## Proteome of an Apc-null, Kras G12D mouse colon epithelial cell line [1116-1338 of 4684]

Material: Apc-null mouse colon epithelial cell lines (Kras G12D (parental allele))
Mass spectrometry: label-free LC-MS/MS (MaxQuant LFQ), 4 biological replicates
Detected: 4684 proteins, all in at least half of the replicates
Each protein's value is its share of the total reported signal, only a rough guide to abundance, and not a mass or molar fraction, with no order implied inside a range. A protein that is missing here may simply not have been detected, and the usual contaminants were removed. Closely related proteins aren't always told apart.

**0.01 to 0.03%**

| Symbol | Protein |
| --- | --- |
| Adrm1 | Proteasomal ubiquitin receptor ADRM1 |
| Anxa7 | Annexin A7 |
| Ap1g1 | AP-1 complex subunit gamma-1 |
| Ap1m1 | AP-1 complex subunit mu-1 |
| Arf1/Arf3 | ADP-ribosylation factor 1 |
| Arf4 | ADP-ribosylation factor 4 |
| Armc10 | Armadillo repeat-containing protein 10 |
| Atad1 | Outer mitochondrial transmembrane helix translocase |
| Bcas2 | Pre-mRNA-splicing factor SPF27 |
| Blmh | Bleomycin hydrolase |
| Bpnt1 | 3'(2'),5'-bisphosphate nucleotidase 1 |
| Bsg | Basigin |
| Btf3l4 | Transcription factor BTF3 homolog 4 |
| Cav1 | Caveolin-1 |
| Ccdc47 | PAT complex subunit CCDC47 |
| Cebpz | CCAAT/enhancer-binding protein zeta |
| Cfl2 | Cofilin-2 |
| Cip2a | Protein CIP2A |
| Clint1 | Clathrin interactor 1 |
| Clptm1 | Putative lipid scramblase CLPTM1 |
| Cluh | Clustered mitochondria protein homolog |
| Cops5 | COP9 signalosome complex subunit 5 |
| Cops7a | COP9 signalosome complex subunit 7a |
| Cops8 | COP9 signalosome complex subunit 8 |
| Cox17 | Cytochrome c oxidase copper chaperone |
| Cpne1 | Copine-1 |
| Cpne3 | Copine-3 |
| Crk | Adapter molecule crk |
| Ctbp2 | C-terminal-binding protein 2 |
| Cul3 | Cullin-3 |
| Cxadr | Coxsackievirus and adenovirus receptor homolog |
| Cyp51a1 | Lanosterol 14-alpha demethylase |
| Ddx20 | Probable ATP-dependent RNA helicase DDX20 |
| Ddx27 | Probable ATP-dependent RNA helicase DDX27 |
| Dis3 | Exosome complex exonuclease RRP44 |
| Dlg1 | Disks large homolog 1 |
| Dnaaf5 | Dynein axonemal assembly factor 5 |
| Dnajb1 | DnaJ homolog subfamily B member 1 |
| Dnajb11 | DnaJ homolog subfamily B member 11 |
| Dync1li1 | Cytoplasmic dynein 1 light intermediate chain 1 |
| Ebna1bp2 | Probable rRNA-processing protein EBP2 |
| Eif2b4 | Translation initiation factor eIF2B subunit delta |
| Emc1 | ER membrane protein complex subunit 1 |
| Eps15 | Epidermal growth factor receptor substrate 15 |
| Ergic1 | Endoplasmic reticulum-Golgi intermediate compartment protein 1 |
| Erp44 | Endoplasmic reticulum resident protein 44 |
| Esyt2 | Extended synaptotagmin-2 |
| Far1 | Fatty acyl-CoA reductase 1 |
| Fen1 | Flap endonuclease 1 |
| Fh | Fumarate hydratase, mitochondrial |
| Gdi1 | Rab GDP dissociation inhibitor alpha |
| Glo1 | Lactoylglutathione lyase |
| Gnai3 | Guanine nucleotide-binding protein G(i) subunit alpha-3 |
| Gorasp2 | Golgi reassembly-stacking protein 2 |
| Gprc5a | Retinoic acid-induced protein 3 |
| Gps1 | COP9 signalosome complex subunit 1 |
| Grb2 | Growth factor receptor-bound protein 2 |
| Grsf1 | G-rich sequence factor 1 |
| Hectd1 | E3 ubiquitin-protein ligase HECTD1 |
| Hm13 | Signal peptide peptidase |
| Hmgcs1 | Hydroxymethylglutaryl-CoA synthase, cytoplasmic |
| Hook3 | Protein Hook homolog 3 |
| Hspbp1 | Hsp70-binding protein 1 |
| Htra1 | Serine protease HTRA1 |
| Igf2bp1 | Insulin-like growth factor 2 mRNA-binding protein 1 |
| Igf2bp2 | Insulin-like growth factor 2 mRNA-binding protein 2 |
| Ipo9 | Importin-9 |
| Lman1 | Protein ERGIC-53 |
| Lrrc40 | Leucine-rich repeat-containing protein 40 |
| Lsm5 | U6 snRNA-associated Sm-like protein LSm5 |
| Lyar | Cell growth-regulating nucleolar protein |
| Manf | Mesencephalic astrocyte-derived neurotrophic factor |
| Map2k1 | Dual specificity mitogen-activated protein kinase kinase 1 |
| Map7d1 | MAP7 domain-containing protein 1 |
| Marcksl1 | MARCKS-related protein |
| Mrto4 | mRNA turnover protein 4 homolog |
| Myadm | Myeloid-associated differentiation marker |
| Myo1e | Unconventional myosin-Ie |
| Naa10 | N-alpha-acetyltransferase 10 |
| Napa | Alpha-soluble NSF attachment protein |
| Ndufa8 | NADH dehydrogenase [ubiquinone] 1 alpha subcomplex subunit 8 |
| Nop14 | Nucleolar protein 14 |
| Nsf | Vesicle-fusing ATPase |
| Nup160 | Nuclear pore complex protein Nup160 |
| Nxf1 | Nuclear RNA export factor 1 |
| Osbpl3 | Oxysterol-binding protein-related protein 3 |
| Pabpn1 | Polyadenylate-binding protein 2 |
| Padi4 | Protein-arginine deiminase type-4 |
| Pafah1b2 | Platelet-activating factor acetylhydrolase IB subunit alpha2 |
| Pafah1b3 | Platelet-activating factor acetylhydrolase IB subunit alpha1 |
| Parp1 | Poly [ADP-ribose] polymerase 1 |
| Pdcl3 | Phosducin-like protein 3 |
| Pdha1 | Pyruvate dehydrogenase E1 component subunit alpha, somatic form, mitochondrial |
| Pdhb | Pyruvate dehydrogenase E1 component subunit beta, mitochondrial |
| Pes1 | Pescadillo homolog |
| Pfdn2 | Prefoldin subunit 2 |
| Pfdn5 | Prefoldin subunit 5 |
| Pfdn6 | Prefoldin subunit 6 |
| Pmpcb | Mitochondrial-processing peptidase subunit beta |
| Pnp | Purine nucleoside phosphorylase |
| Pola1 | DNA polymerase alpha catalytic subunit |
| Pomp | Proteasome maturation protein |
| Pot1 | Protection of telomeres protein 1 |
| Ppme1 | Protein phosphatase methylesterase 1 |
| Ppp1r14b | Protein phosphatase 1 regulatory subunit 14B |
| Prkci | Protein kinase C iota type |
| Prpf4 | U4/U6 small nuclear ribonucleoprotein Prp4 |
| Psmd8 | 26S proteasome non-ATPase regulatory subunit 8 |
| Ptgs1 | Prostaglandin G/H synthase 1 |
| Ptpa | Serine/threonine-protein phosphatase 2A activator |
| Ptpn23 | Tyrosine-protein phosphatase non-receptor type 23 |
| Pum3 | Pumilio homolog 3 |
| Pus7 | Pseudouridylate synthase 7 homolog |
| Pycr2 | Pyrroline-5-carboxylate reductase 2 |
| Qdpr | Dihydropteridine reductase |
| Rab18 | Ras-related protein Rab-18 |
| Rab3gap2 | Rab3 GTPase-activating protein non-catalytic subunit |
| Rad21 | Double-strand-break repair protein rad21 homolog |
| Rai14 | Ankycorbin |
| Rbm25 | RNA-binding protein 25 |
| Rbm47 | RNA-binding protein 47 |
| Rela | Transcription factor p65 |
| Rfc5 | Replication factor C subunit 5 |
| Rhoa | Transforming protein RhoA |
| Rif1 | Telomere-associated protein RIF1 |
| Rpl36 | Large ribosomal subunit protein eL36 |
| Rps27l | Small ribosomal subunit protein eS27-like |
| Rsu1 | Ras suppressor protein 1 |
| RTRAF | RNA transcription, translation and transport factor protein |
| Sarg | Specifically androgen-regulated gene protein |
| Sart3 | Spliceosome associated factor 3, U4/U6 recycling protein |
| Scfd1 | Sec1 family domain-containing protein 1 |
| Sec61a1 | Protein transport protein Sec61 subunit alpha isoform 1 |
| Sec63 | Translocation protein SEC63 homolog |
| Sgpl1 | Sphingosine-1-phosphate lyase 1 |
| Sh3gl1 | Endophilin-A2 |
| Sh3pxd2b | SH3 and PX domain-containing protein 2B |
| Slc2a1 | Solute carrier family 2, facilitated glucose transporter member 1 |
| Smarcc1 | SWI/SNF complex subunit SMARCC1 |
| Sqstm1 | Sequestosome-1 |
| Srpk1 | SRSF protein kinase 1 |
| Ssr4 | Translocon-associated protein subunit delta |
| Strn3 | Striatin-3 |
| Stt3a | Dolichyl-diphosphooligosaccharide--protein glycosyltransferase subunit STT3A |
| Stx12 | Syntaxin-12 |
| Tacc3 | Transforming acidic coiled-coil-containing protein 3 |
| Tbcb | Tubulin-folding cofactor B |
| Tmco6 | Transmembrane and coiled-coil domain-containing protein 6 |
| Tnpo2 | Transportin-2 |
| Tomm40 | Mitochondrial import receptor subunit TOM40 homolog |
| Trip12 | E3 ubiquitin-protein ligase TRIP12 |
| Tsn | Translin |
| Tyms | Thymidylate synthase |
| U2af1/U2af1l4 | Splicing factor U2AF 35 kDa subunit |
| Uchl3/Uchl4 | Ubiquitin carboxyl-terminal hydrolase isozyme L3 |
| Uqcrfs1 | Cytochrome b-c1 complex subunit Rieske, mitochondrial |
| Usp39 | Ubiquitin carboxyl-terminal hydrolase 39 |
| Utp15 | U3 small nucleolar RNA-associated protein 15 homolog |
| Utp20 | Small subunit processome component 20 homolog |
| Vta1 | Vacuolar protein sorting-associated protein VTA1 homolog |
| Wdr43 | WD repeat-containing protein 43 |
| Wfs1 | Wolframin |
| Zc3h18 | Zinc finger CCCH domain-containing protein 18 |
| Zng1 | Zinc-regulated GTPase metalloprotein activator 1 |

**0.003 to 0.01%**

| Gene name | Protein |
| --- | --- |
| Acad9 | Complex I assembly factor ACAD9, mitochondrial |
| Acat2 | Acetyl-CoA acetyltransferase, cytosolic |
| Acin1 | Apoptotic chromatin condensation inducer in the nucleus |
| Apeh | Acylamino-acid-releasing enzyme |
| Arhgef1 | Rho guanine nucleotide exchange factor 1 |
| Ass1 | Argininosuccinate synthase |
| Atp6v1c1 | V-type proton ATPase subunit C 1 |
| Atxn2 | Ataxin-2 |
| Bag3 | BAG family molecular chaperone regulator 3 |
| Banf1 | Barrier-to-autointegration factor |
| Ccdc124 | Coiled-coil domain-containing protein 124 |
| Cops6 | COP9 signalosome complex subunit 6 |
| Dctn4 | Dynactin subunit 4 |
| Dync1li2 | Cytoplasmic dynein 1 light intermediate chain 2 |
| Dynlt1 | Dynein light chain Tctex-type 1 |
| Echs1 | Enoyl-CoA hydratase, mitochondrial |
| Eci1 | Enoyl-CoA delta isomerase 1, mitochondrial |
| Eef1e1 | Eukaryotic translation elongation factor 1 epsilon-1 |
| Gemin5 | Gem-associated protein 5 |
| Gfpt1 | Glutamine--fructose-6-phosphate aminotransferase [isomerizing] 1 |
| Gsk3b | Glycogen synthase kinase-3 beta |
| H1-0 | Histone H1.0 |
| Hells | Lymphocyte-specific helicase |
| Hmga2 | High mobility group protein HMGI-C |
| Idh1 | Isocitrate dehydrogenase [NADP] cytoplasmic |
| Keap1 | Kelch-like ECH-associated protein 1 |
| Lsm3 | U6 snRNA-associated Sm-like protein LSm3 |
| Mab21l4 | Protein mab-21-like 4 |
| Nup54 | Nuclear pore complex protein Nup54 |
| Opa1 | Dynamin-like GTPase OPA1, mitochondrial |
| Pfdn1 | Prefoldin subunit 1 |
| Plcb3 | 1-phosphatidylinositol 4,5-bisphosphate phosphodiesterase beta-3 |
| Plin2 | Perilipin-2 |
| Ppp6r3 | Serine/threonine-protein phosphatase 6 regulatory subunit 3 |
| Prom1 | Prominin-1 |
| Prpf31 | U4/U6 small nuclear ribonucleoprotein Prp31 |
| Prps1 | Ribose-phosphate pyrophosphokinase 1 |
| Ptpn13 | Tyrosine-protein phosphatase non-receptor type 13 |
| Pura | Transcriptional activator protein Pur-alpha |
| Purb | Transcriptional regulator protein Pur-beta |
| Pycr3 | Pyrroline-5-carboxylate reductase 3 |
| Qki | KH domain-containing RNA-binding protein QKI |
| Rab11fip5 | Rab11 family-interacting protein 5 |
| Rab5c | Ras-related protein Rab-5C |
| Scyl1 | N-terminal kinase-like protein |
| Sdc1 | Syndecan-1 |
| Sfxn1 | Sideroflexin-1 |
| Sgta | Small glutamine-rich tetratricopeptide repeat-containing protein alpha |
| Spr | Sepiapterin reductase |
| Tbc1d15 | TBC1 domain family member 15 |
| Tmed10 | Transmembrane emp24 domain-containing protein 10 |
| Tmem33 | Transmembrane protein 33 |
| Trafd1 | TRAF-type zinc finger domain-containing protein 1 |
| Trip13 | Pachytene checkpoint protein 2 homolog |
| Trmt1 | tRNA (guanine(26)-N(2))-dimethyltransferase |
| Usp7 | Ubiquitin carboxyl-terminal hydrolase 7 |
| Wdr3 | WD repeat-containing protein 3 |
| Wdr6 | tRNA (34-2'-O)-methyltransferase regulator WDR6 |
| Wrnip1 | ATPase WRNIP1 |